## LOC100809400, NADP-dependent oxidoreductase domain-containing protein in Glycine max

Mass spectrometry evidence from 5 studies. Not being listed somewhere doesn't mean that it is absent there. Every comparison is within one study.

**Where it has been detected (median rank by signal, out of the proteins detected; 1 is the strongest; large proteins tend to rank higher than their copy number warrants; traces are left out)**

* leaf: rank 1100 of 7200 (1 study)
* seed: rank 940 of 3500 (1 study)
* root: rank 1300 of 5500 (1 study)
* tofu: rank 670 of 1300 (1 study)
* alternative protein food: rank 1400 of 4300 (1 study)